Title: Drosophila melanogaster P5CDh1 Multifunctional fusion protein

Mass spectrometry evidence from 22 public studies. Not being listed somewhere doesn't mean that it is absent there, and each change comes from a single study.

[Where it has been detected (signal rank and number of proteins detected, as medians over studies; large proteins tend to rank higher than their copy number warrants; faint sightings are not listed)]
* head [#49 of 5300 (3 studies, 7 to 70)]
* flight muscle [#120 of 2200 (1 study)]
* testis [#350 of 5700 (1 study)]
* whole body [#320 of 3100 (3 studies, 250 to 380)]
* larva [#530 of 5100 (2 studies, 410 to 650)]
* embryo [#320 of 1600 (1 study)]
* female reproductive tract [#350 of 1700 (1 study)]
* prepupa [#730 of 6900 (1 study)]
* S2R+ cells [#600 of 4200 (1 study)]
* trachea [#280 of 700 (1 study)]
* S2 cells [#490 of 1400 (1 study)]
* S2 cells (Drosophila melanogaster with Cricket paralysis virus) [#510 of 1400 (1 study)]
* male accessory gland [#680 of 1500 (1 study)]
* midgut [#1100 of 1900 (2 studies, 900 to 1300)]

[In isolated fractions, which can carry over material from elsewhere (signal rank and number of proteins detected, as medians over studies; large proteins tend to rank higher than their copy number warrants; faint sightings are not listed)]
* brain, mitochondria [#18 of 2000 (1 study)]
* L2-4 cells, membranes [#460 of 3900 (1 study)]
* L2-4 cells, soluble nuclear extract [#660 of 3800 (1 study)]
* L2-4 cells, chromatin [#790 of 3400 (1 study)]
* S2 cells, lipid droplets [#890 of 4100 (1 study)]
* L2-4 cells, cytoplasm [#820 of 3300 (1 study)]

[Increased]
* P. entomophila infection (6 h) vs uninfected — dissected guts of adult male Drosophila melanogaster — 1.9× (n=5)
* P. entomophila infection (16 h) vs uninfected — dissected guts of adult male Drosophila melanogaster — 2.3× (n=5)
* P. entomophila infection (16 h) vs uninfected — dissected guts of adult female Drosophila melanogaster — 2.9× (n=5)

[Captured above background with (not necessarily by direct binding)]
* poly(A:U) vs poly(U) — nucleic acid affinity pull-downs from lysates of Drosophila melanogaster S2 cells — 2.4× (n=3)

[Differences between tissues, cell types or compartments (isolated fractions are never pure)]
* jump muscle vs flight muscle — Drosophila melanogaster — 1.4× lower (n=2)